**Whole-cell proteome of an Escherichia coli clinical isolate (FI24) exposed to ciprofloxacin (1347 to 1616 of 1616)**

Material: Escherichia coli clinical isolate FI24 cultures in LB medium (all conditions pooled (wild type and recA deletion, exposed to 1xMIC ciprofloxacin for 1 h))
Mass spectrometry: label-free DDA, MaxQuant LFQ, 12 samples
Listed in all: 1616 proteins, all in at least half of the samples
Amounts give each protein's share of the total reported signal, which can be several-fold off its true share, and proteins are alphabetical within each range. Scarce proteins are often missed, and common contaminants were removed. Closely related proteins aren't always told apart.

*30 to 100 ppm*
Bifunctional protein Aas (aas) [ECFI24_02533]
N-acetylmuramoyl-L-alanine amidase AmiB (amiB) [ECFI24_03813]
Acetylornithine deacetylase (argE) [ECFI24_03590]
Bifunctional UDP-4-amino-4-deoxy-L-arabinose formyltransferase/UDP-glucuronic acid oxidase ArnA (arnA) [ECFI24_02033]
Transcriptional regulator AsnC (asnC) [ECFI24_03380]
Outer membrane protein assembly factor BamE (bamE) [ECFI24_02354]
Pimeloyl-ACP methyl ester esterase BioH (bioH) [ECFI24_03059]
Vitamin B12 ABC transporter substrate-binding protein BtuF (btuF) [ECFI24_00158]
Chemotaxis protein CheA (cheA) [ECFI24_01672]
Cysteine desulfurase CsdA (csdA) [ECFI24_02506]
Multicopper oxidase CueO (cueO) [ECFI24_00124]
DNA primase (dnaG) [ECFI24_02729]
Bifunctional protein-disulfide isomerase/oxidoreductase DsbC (dsbC) [ECFI24_02574]
GNAT family N-acetyltransferase (FAZ83_00955) [ECFI24_02046]
Nicotinamide mononucleotide deamidase-related protein YfaY (FAZ83_01050) [ECFI24_02027]
DUF1315 family protein (FAZ83_02415) [ECFI24_01561]
Fructosamine kinase family protein (FAZ83_02675) [ECFI24_01512]
Cyclopropane fatty acyl phospholipid synthase (FAZ83_03000) [ECFI24_01444]
Biopolymer transporter ExbB (FAZ83_03890) [ECFI24_02677]
AraC family transcriptional regulator (FAZ83_03905) [ECFI24_02680]
G/U mismatch-specific DNA glycosylase (FAZ83_04185) [ECFI24_02731]
U32 family peptidase (FAZ83_04610) [ECFI24_02811]
AMIN domain-containing protein (FAZ83_05395) [ECFI24_02513]
LysR family transcriptional regulator ArgP (FAZ83_05990) [ECFI24_02597]
Glucose/quinate/shikimate family membrane-bound PQQ-dependent dehydrogenase (FAZ83_06805) [ECFI24_00125]
Neutral zinc metallopeptidase (FAZ83_07505) [ECFI24_02224]
Holo-ACP synthase (FAZ83_08215) [ECFI24_02301]
Class II glutamine amidotransferase (FAZ83_08390) [ECFI24_00225]
Pyridine nucleotide-disulfide oxidoreductase (FAZ83_08690) [ECFI24_00271]
Iron-sulfur cluster-binding protein (FAZ83_08705) [ECFI24_00274]
Formate dehydrogenase subunit alpha (FAZ83_09460) [ECFI24_03722]
Glycogen phosphorylase (FAZ83_10890) [ECFI24_03073]
DUF3748 domain-containing protein (FAZ83_13330) [ECFI24_03325]
DUF937 domain-containing protein (FAZ83_13375) [ECFI24_03333]
DNA cytosine methyltransferase (FAZ83_18125) [ECFI24_01739]
3-deoxy-D-manno-octulosonic acid transferase (FAZ83_19305) [ECFI24_03274]
AsmA family protein (FAZ83_19415) [ECFI24_03295]
Kef family K(+) transporter (FAZ83_19515) [ECFI24_00439]
Alpha/beta hydrolase (FAZ83_20295) [ECFI24_01207]
Si-specific NAD(P)(+) transhydrogenase (FAZ83_20405) [ECFI24_03596]
HTH-type transcriptional repressor NsrR (FAZ83_21500) [ECFI24_03822]
DUF1488 domain-containing protein (FAZ83_23120) [ECFI24_02930]
Fructose-6-phosphate aldolase (fsa) [ECFI24_03580]
DNA translocase FtsK (ftsK) [ECFI24_00816]
Malate synthase G (glcB) [ECFI24_02647]
Two-component system response regulator GlrR (glrR) [ECFI24_02290]
Imidazole glycerol phosphate synthase subunit HisF (hisF) [ECFI24_01799]
Lipid-A-disaccharide synthase (lpxB) [ECFI24_00183]
Cystathionine beta-lyase (metC) [ECFI24_02678]
Magnesium-translocating P-type ATPase (mgtA) [ECFI24_03888]
Peptidoglycan DD-transpeptidase MrdA (mrdA) [ECFI24_00574]
Bifunctional DNA-formamidopyrimidine glycosylase/DNA-(Apurinic or apyrimidinic site) lyase (mutM) [ECFI24_03276]
NAD(+) kinase (nadK) [ECFI24_02352]
Transcriptional activator NhaR (nhaR) [ECFI24_00019]
NADH-quinone oxidoreductase subunit NuoA (nuoA) [ECFI24_02064]
Porin OmpC (ompC) [ECFI24_01991]
Peroxiredoxin OsmC (osmC) [ECFI24_01306]
Phosphate response regulator transcription factor PhoB (phoB) [ECFI24_00357]
Amidophosphoribosyltransferase (purF) [ECFI24_02088]
Ribose operon transcriptional repressor RbsR (rbsR) [ECFI24_03390]
Ni(II)/Co(II) efflux transporter accessory subunit RcnB (rcnB) [ECFI24_01875]
Lipopolysaccharide N-acetylmannosaminouronosyltransferase (rffM) [ECFI24_03428]
Bifunctional tRNA pseudouridine(32) synthase/23S rRNA pseudouridine(746) synthase RluA (rluA) [ECFI24_00055]
Ion-translocating oxidoreductase complex subunit C (rsxC) [ECFI24_01411]
DNA endonuclease SmrA (smrA) [ECFI24_01217]
Multifunctional acyl-CoA thioesterase I/protease I/lysophospholipase L1 (tesA) [ECFI24_00456]
Bifunctional aspartate kinase/homoserine dehydrogenase I (thrA) [ECFI24_00002]
Bifunctional chorismate mutase/prephenate dehydrogenase (tyrA) [ECFI24_02338]
6-N-hydroxylaminopurine resistance protein YcbX (ycbX) [ECFI24_00865]

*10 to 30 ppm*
Multidrug efflux RND transporter periplasmic adaptor subunit AcrE (acrE) [ECFI24_02914]
Alcohol dehydrogenase AdhP (adhP) [ECFI24_01302]
AMP nucleosidase (amn) [ECFI24_01760]
1,6-anhydro-N-acetylmuramyl-L-alanine amidase AmpD (ampD) [ECFI24_00110]
Anhydro-N-acetylmuramic acid kinase (anmK) [ECFI24_01422]
3-deoxy-7-phosphoheptulonate synthase AroF (aroF) [ECFI24_02339]
Cellulose biosynthesis protein BcsE (bcsE) [ECFI24_03177]
Cellulose biosynthesis protein BcsG (bcsG) [ECFI24_03179]
Betaine-aldehyde dehydrogenase (betB) [ECFI24_00278]
Multiple stress resistance protein BhsA (bhsA) [ECFI24_01021]
Carnitine metabolism transcriptional regulator CaiF (caiF) [ECFI24_00034]
Fused tRNA nucleotidyltransferase/2,3-cyclic phosphodiesterase/2 nucleotidase/phosphatase Cca (cca) [ECFI24_02718]
Protein phosphatase CheZ (cheZ) [ECFI24_01664]
tRNA uridine 5-oxyacetic acid(34) methyltransferase CmoM (cmoM) [ECFI24_00845]
HMP-PP phosphatase (cof) [ECFI24_00405]
3,5-cyclic-AMP phosphodiesterase (cpdA) [ECFI24_02698]
Cysteine synthase B (cysM) [ECFI24_02179]
C4-dicarboxylic acid transporter DauA (dauA) [ECFI24_01091]
ATP-dependent RNA helicase DbpA (dbpA) [ECFI24_01222]
Two-component system response regulator DcuR (dcuR) [ECFI24_03772]
Diguanylate cyclase DgcP (dgcP) [ECFI24_01577]
DNA polymerase III subunit alpha (dnaE) [ECFI24_00185]
tRNA dihydrouridine synthase DusB (dusB) [ECFI24_02909]
tRNA dihydrouridine(16) synthase DusC (dusC) [ECFI24_01911]
Transcriptional regulator EbgR (ebgR) [ECFI24_02738]
predicted oxidoreductase (ECFI24_00273)
predicted DNA-binding transcriptional regulator (ECFI24_00445)
hypothetical protein (ECFI24_00632)
endochitinase (ECFI24_02989)
lipopolysaccharide core biosynthesis protein (ECFI24_03269)
Phosphogluconate dehydratase (edd) [ECFI24_01633]
Exodeoxyribonuclease X (exoX) [ECFI24_01626]
Response regulator transcription factor (FAZ83_00070) [ECFI24_02141]
Glutathione transferase (FAZ83_00805) [ECFI24_02078]
ABC transporter substrate-binding protein (FAZ83_01400) [ECFI24_01951]
Mannitol dehydrogenase family protein (FAZ83_01425) [ECFI24_01946]
Sugar kinase (FAZ83_01490) [ECFI24_01932]
LysR family transcriptional regulator (FAZ83_01505) [ECFI24_01929]
NAD(P)-dependent oxidoreductase (FAZ83_01560) [ECFI24_01917]
DUF72 domain-containing protein (FAZ83_01940) [ECFI24_01651]
MurR/RpiR family transcriptional regulator (FAZ83_02020) [ECFI24_01636]
DeoR/GlpR transcriptional regulator (FAZ83_02450) [ECFI24_01554]
DUF481 domain-containing protein (FAZ83_02690) [ECFI24_01509]
Endonuclease III (FAZ83_03145) [ECFI24_01415]
YgiQ family radical SAM protein (FAZ83_03930) [ECFI24_02686]
PadR family transcriptional regulator (FAZ83_04205) [ECFI24_02734]
DUF1090 domain-containing protein (FAZ83_04325) [ECFI24_02761]
Glutathione S-transferase family protein (FAZ83_04350) [ECFI24_02766]
LLM class flavin-dependent oxidoreductase (FAZ83_04615) [ECFI24_02812]
Glutamate synthase small subunit (FAZ83_04885) [ECFI24_02871]
ROK family protein (FAZ83_04900) [ECFI24_02874]
Serine endoprotease DegS (FAZ83_04970) [ECFI24_02886]
AsmA2 domain-containing protein (FAZ83_05020) [ECFI24_02896]
Prolipoprotein diacylglyceryl transferase (FAZ83_05450) [ECFI24_02524]
YgeY family selenium metabolism-linked hydrolase (FAZ83_05760) [ECFI24_02553]
Isopentenyl-diphosphate Delta-isomerase (FAZ83_05850) [ECFI24_02570]
FAZ83_06625 [ECFI24_00160]
UPF0231 family protein (FAZ83_06830) [ECFI24_00120]
tRNA/rRNA methyltransferase (FAZ83_07445) [ECFI24_04036]
MurR/RpiR family transcriptional regulator (FAZ83_08200) [ECFI24_02298]
AroM family protein (FAZ83_09095) [ECFI24_00348]
N-acetyltransferase (FAZ83_10830) [ECFI24_03086]
Quercetin 2,3-dioxygenase (FAZ83_10840) [ECFI24_03083]
Phosphoribulokinase (FAZ83_11250) [ECFI24_03008]
Cytochrome c peroxidase (FAZ83_11565) [ECFI24_03159]
AsmA family protein (FAZ83_11595) [ECFI24_03165]
Molybdopterin guanine dinucleotide-containing S/N-oxide reductase (FAZ83_11770) [ECFI24_03196]
Uncharacterized protein (FAZ83_12355) [ECFI24_00843]
2-hydroxyacyl-CoA dehydratase subunit D (FAZ83_12885) [ECFI24_03973]
Pyrimidine 5-nucleotidase (FAZ83_13050) [ECFI24_04003]
Low affinity potassium transporter Kup (FAZ83_13625) [ECFI24_03384]
Tagaturonate reductase (FAZ83_13810) [ECFI24_01326]
Acetolactate synthase 2 catalytic subunit (FAZ83_14160) [ECFI24_03404]
Thioesterase family protein (FAZ83_14420) [ECFI24_03455]
Rhodanese-related sulfurtransferase (FAZ83_14825) [ECFI24_00962]
YceI family protein (FAZ83_14830) [ECFI24_00963]
Lipoprotein (FAZ83_14865) [ECFI24_00971]
MacA family efflux pump subunit (FAZ83_15070) [ECFI24_00803]
ATP-dependent endonuclease (FAZ83_15080) [ECFI24_00801]
GrxA family glutaredoxin (FAZ83_15230) [ECFI24_00774]
Aminopeptidase (FAZ83_15765) [ECFI24_02455]
DUF1508 domain-containing protein (FAZ83_16510) [ECFI24_01851]
Uncharacterized protein (FAZ83_16845) [ECFI24_00412]
YdcF family protein (FAZ83_17960) [ECFI24_01248]
CDP-diacylglycerol diphosphatase (FAZ83_18665) [ECFI24_03551]
Alpha,alpha-trehalase (FAZ83_18855) [ECFI24_01083]
Lipopolysaccharide 1,2-glucosyltransferase (FAZ83_19280) [ECFI24_03266]
GNAT family N-acetyltransferase (FAZ83_21960) [ECFI24_03517]
LysR family transcriptional regulator (FAZ83_21975) [ECFI24_00212]
Sigma D regulator (FAZ83_22330) [ECFI24_03630]
Glutamine ABC transporter permease (FAZ83_22535) [ECFI24_00735]
TonB-dependent receptor (FAZ83_23445) [ECFI24_01282]
DUF2002 family protein (FAZ83_23925) [ECFI24_02375]
Putative DNA-binding transcriptional regulator (FAZ83_25555) [ECFI24_02156]
Fe2+-enterobactin ABC transporter substrate-binding protein (fepB) [ECFI24_00530]
Fe(3+)-hydroxamate ABC transporter substrate-binding protein FhuD (fhuD) [ECFI24_00152]
Anti-sigma-28 factor FlgM (flgM) [ECFI24_00979]
Bifunctional dihydroneopterin aldolase/7,8-dihydroneopterin epimerase (folB) [ECFI24_02721]
Fumarate reductase subunit FrdC (frdC) [ECFI24_03797]
Cell division protein FtsQ (ftsQ) [ECFI24_00091]
L-fucose operon activator (fucR) [ECFI24_02500]
NADP-dependent succinate-semialdehyde dehydrogenase (gabD) [ECFI24_02365]
Glyoxylate/hydroxypyruvate reductase GhrA (ghrA) [ECFI24_00939]
tRNA glutamyl-Q(34) synthetase GluQRS (gluQRS) [ECFI24_00143]
Guanosine-5-triphosphate,3-diphosphate diphosphatase (gppA) [ECFI24_03412]
Transcription elongation factor GreB (greB) [ECFI24_03053]
Glutathione ABC transporter substrate-binding protein GsiB (gsiB) [ECFI24_00754]
Glucarate dehydratase (gudD) [ECFI24_02481]
7-alpha-hydroxysteroid dehydrogenase (hdhA) [ECFI24_01401]
Glutamyl-tRNA reductase (hemA) [ECFI24_01095]
Uroporphyrinogen-III synthase (hemD) [ECFI24_03439]
1-(5-phosphoribosyl)-5-[(5-phosphoribosylamino)methylideneamino]imidazole-4-carboxamide isomerase (hisA) [ECFI24_01798]
Histidinol dehydrogenase (hisD) [ECFI24_01794]
Histidine ABC transporter ATP-binding protein HisP (hisP) [ECFI24_02082]
NO-inducible flavohemoprotein (hmpA) [ECFI24_02288]
DNA polymerase III subunit delta (holA) [ECFI24_00579]
DNA polymerase III subunit delta (holB) [ECFI24_01008]
ATP-dependent helicase HrpB (hrpB) [ECFI24_00147]
Hydrogenase maturation peptidase HycI (hycI) [ECFI24_02419]
Hydrogenase formation protein HypD (hypD) [ECFI24_02431]
Carbamoyltransferase HypF (hypF) [ECFI24_02417]
Threonine ammonia-lyase, biosynthetic (ilvA) [ECFI24_03408]
Acetolactate synthase large subunit (ilvB) [ECFI24_03311]
4-(Cytidine 5-diphospho)-2-C-methyl-D-erythritol kinase (ispE) [ECFI24_01093]
(2E,6E)-farnesyl-diphosphate-specific ditrans,polycis-undecaprenyl-diphosphate synthase (ispU) [ECFI24_00174]
3-isopropylmalate dehydratase small subunit (leuD) [ECFI24_00070]
Lipoprotein-releasing ABC transporter permease subunit LolC (lolC) [ECFI24_01025]
UDP-2,3-diacylglucosamine diphosphatase (lpxH) [ECFI24_00480]
LpxL/LpxP family Kdo(2)-lipid IV(A) lauroyl/palmitoleoyl acyltransferase (lpxL) [ECFI24_00961]
Maltose ABC transporter permease MalF (malF) [ECFI24_03672]
HTH-type transcriptional regulator MalT (malT) [ECFI24_03065]
Bifunctional maltose regulon transcriptional repressor/cystathionine beta-lyase MalY (malY) [ECFI24_01404]
Macrodomain Ter protein MatP (matP) [ECFI24_00874]
Nucleoside triphosphate pyrophosphohydrolase (mazG) [ECFI24_02477]
1,4-dihydroxy-2-naphthoyl-CoA hydrolase (menI) [ECFI24_01471]
Cystathionine gamma-synthase (metB) [ECFI24_03573]
Methionine synthase (metH) [ECFI24_03656]
DNA-binding transcriptional repressor Mlc (mlc) [ECFI24_01374]
Membrane-bound lytic murein transglycosylase MltC (mltC) [ECFI24_02641]
Bifunctional tRNA (5-methylaminomethyl-2-thiouridine)(34)-methyltransferase MnmD/FAD-dependent 5-carboxymethylaminomethyl-2-thiouridine(34) oxidoreductase MnmC (mnmC) [ECFI24_02100]
Molybdate ABC transporter ATP-binding protein ModF (modF) [ECFI24_00683]
Malate dehydrogenase (Quinone) (mqo) [ECFI24_01986]
Miniconductance mechanosensitive channel MscM (mscM) [ECFI24_03803]
DgsA anti-repressor MtfA (mtfA) [ECFI24_01752]
HTH-type transcriptional regulator MurR (murR) [ECFI24_03735]
DNA mismatch repair endonuclease MutL (mutL) [ECFI24_03814]
Ferredoxin-type protein NapG (napG) [ECFI24_01979]
Ammonia-forming nitrite reductase cytochrome c552 subunit (nrfA) [ECFI24_03709]
Glycine betaine ABC transporter substrate-binding protein OsmF (osmF) [ECFI24_01902]
Protein lysine acetyltransferase (pat) [ECFI24_02323]
4-hydroxythreonine-4-phosphate dehydrogenase PdxA (pdxA) [ECFI24_00051]
Putrescine/proton symporter PlaP (plaP) [ECFI24_01786]
Lysophospholipase L2 (pldB) [ECFI24_03460]
Glycine betaine/L-proline ABC transporter substrate-binding protein ProX (proX) [ECFI24_02383]
Phage shock protein operon transcriptional activator (pspF) [ECFI24_01182]
5-(Carboxyamino)imidazole ribonucleotide synthase (purK) [ECFI24_00478]
Phosphoribosylformylglycinamidine cyclo-ligase (purM) [ECFI24_02237]
Formate-dependent phosphoribosylglycinamide formyltransferase (purT) [ECFI24_01631]
Trifunctional transcriptional regulator/proline dehydrogenase/L-glutamate gamma-semialdehyde dehydrogenase (putA) [ECFI24_00926]
Two-component system QseEF-associated lipoprotein QseG (qseG) [ECFI24_02291]
tRNA epoxyqueuosine(34) reductase QueG (queG) [ECFI24_03810]
ATP-dependent DNA helicase RecQ (recQ) [ECFI24_03457]
Lipopolysaccharide heptosyltransferase RfaC (rfaC) [ECFI24_03261]
30S ribosomal protein S5 alanine N-acetyltransferase (rimJ) [ECFI24_00974]
DNA recombination protein RmuC (rmuC) [ECFI24_03467]
Exonuclease subunit SbcC (sbcC) [ECFI24_00355]
Transcriptional regulator SdiA (sdiA) [ECFI24_01699]
DNA/RNA nuclease SfsA (sfsA) [ECFI24_00145]
Sorbitol-6-phosphate dehydrogenase (srlD) [ECFI24_02410]
DNA-3-methyladenine glycosylase I (tag) [ECFI24_03194]
Cystine ABC transporter substrate-binding protein (tcyJ) [ECFI24_01703]
Thiamine import ATP-binding protein ThiQ (thiQ) [ECFI24_00063]
tRNA lysidine(34) synthetase TilS (tilS) [ECFI24_00189]
DNA topoisomerase 3 (topB) [ECFI24_01547]
HTH-type transcriptional regulator TreR (treR) [ECFI24_03886]
Tryptophan synthase subunit beta (trpB) [ECFI24_01144]
tRNA (N6-threonylcarbamoyladenosine(37)-N6)-methyltransferase TrmO (tsaA) [ECFI24_00197]
Excinuclease ABC subunit UvrC (uvrC) [ECFI24_01696]
Uxu operon transcriptional regulator (uxuR) [ECFI24_03961]
Lipopolysaccharide 3-alpha-galactosyltransferase (waaO) [ECFI24_03267]
Tyrosine recombinase XerC (xerC) [ECFI24_03447]
NADPH-dependent aldehyde reductase YahK (yahK) [ECFI24_00290]
Surface-exposed outer membrane lipoprotein YaiW (yaiW) [ECFI24_00336]
NADP(+)-dependent aldehyde reductase (ybbO) [ECFI24_00455]
Endolytic murein transglycosylase (yceG) [ECFI24_01006]
Methylglyoxal reductase YeaE (yeaE) [ECFI24_01565]
Slp family lipoprotein YeaY (yeaY) [ECFI24_01586]
Uridine diphosphate-N-acetylglucosamine-binding protein YvcK (yvcK) [ECFI24_00704]
Zinc ABC transporter ATP-binding protein ZnuC (znuC) [ECFI24_01641]
Sigma-54-dependent response regulator transcription factor ZraR (zraR) [ECFI24_03640]

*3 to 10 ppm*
Two-component sensor histidine kinase BarA (barA) [ECFI24_02480]
DNA polymerase III subunit theta (FAZ83_02075) [ECFI24_01624]
Oxidoreductase FeS-binding subunit (FAZ83_22705) [ECFI24_02216]
Putative DNA-binding transcriptional regulator (FAZ83_25550) [ECFI24_02157]
Bifunctional uridylyltransferase/uridylyl-removing protein GlnD (glnD) [ECFI24_00166]
Addiction module antidote protein, HigA family (higA) [ECFI24_01301]
Galactose/methyl galactoside ABC transporter ATP-binding protein MglA (mglA) [ECFI24_01921]
Murein tripeptide/oligopeptide ABC transporter ATP binding protein OppF (oppF) [ECFI24_01133]
Aminodeoxychorismate lyase (pabC) [ECFI24_01005]
Protein adenylyltransferase SelO (selO) [ECFI24_01492]
Fe-S cluster assembly protein SufD (sufD) [ECFI24_01465]